Title: GLYMA_04G195100, Translation elongation factor EF1B beta/delta subunit guanine nucleotide exchange domain-containing protein in Glycine max

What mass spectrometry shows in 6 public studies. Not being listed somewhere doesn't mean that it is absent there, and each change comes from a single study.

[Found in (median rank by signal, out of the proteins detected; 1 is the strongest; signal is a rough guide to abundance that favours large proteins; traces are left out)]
* tofu: no. 95 of 1300 (1 study)
* tempeh (microbial community with Glycine max): no. 110 of 1100 (1 study)
* miso (microbial community with Glycine max): no. 150 of 1200 (1 study)
* leaf: no. 330 of 1800 (3 studies, 310 to 400)
* radicle: no. 1600 of 3100 (1 study)

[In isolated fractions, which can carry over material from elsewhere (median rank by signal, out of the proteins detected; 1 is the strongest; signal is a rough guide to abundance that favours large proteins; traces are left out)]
* seed, protein isolate: no. 51 of 220 (1 study)